# Caenorhabditis elegans ucr-2.3 Peptidase M16 N-terminal domain-containing protein

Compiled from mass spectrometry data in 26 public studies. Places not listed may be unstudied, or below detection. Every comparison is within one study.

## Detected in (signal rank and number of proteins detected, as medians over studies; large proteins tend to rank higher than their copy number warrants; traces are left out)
- gonad [no. 350 of 2500 (1 study)]
- whole body [no. 860 of 5100 (5 studies, 600 to 1200)]
- germline [no. 340 of 720 (1 study)]
- whole organism [no. 850 of 4100 (6 studies, 550 to 1100)]
- young adult [no. 990 of 4900 (3 studies, 560 to 1500)]
- whole animal [no. 1100 of 4700 (4 studies, 850 to 1400)]
- adult worm [no. 860 of 2100 (1 study)]
- L4 larva [no. 1200 of 1700 (1 study)]
- larva [no. 2200 of 3300 (1 study)]

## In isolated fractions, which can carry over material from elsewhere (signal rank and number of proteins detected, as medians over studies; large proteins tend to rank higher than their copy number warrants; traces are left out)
- whole animal, polysomes [no. 280 of 2900 (1 study)]
- whole animal, insoluble fraction [no. 600 of 3900 (1 study)]

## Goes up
- insoluble fraction of lysate from non-synchronized hsp-17 deletion Caenorhabditis elegans heated at 37 °C | added Sip1 vs no added chaperone | 2.4x (n=4)

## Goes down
- soluble fraction of lysate from non-synchronized hsp-17 deletion Caenorhabditis elegans heated at 37 °C | added Sip1 vs no added chaperone | 2.3x (n=4)

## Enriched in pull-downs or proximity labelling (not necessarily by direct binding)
- streptavidin pull-downs from Caenorhabditis elegans worms | UFD-3 TurboID pull-down vs no TurboID control | 4.3x (n=3)
- TurboID proximity-labelling pull-downs from adult Caenorhabditis elegans | TurboID::PRG-1 pull-down vs TurboID::PIE-1 3'UTR control | 2.9x (n=3)

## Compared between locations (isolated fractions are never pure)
- Caenorhabditis elegans | gonad vs intestine, single-worm tissue | 40x higher (n=6)
- Caenorhabditis elegans | gonad vs intestine, tissue pooled from five worms | 9.9x higher (n=4)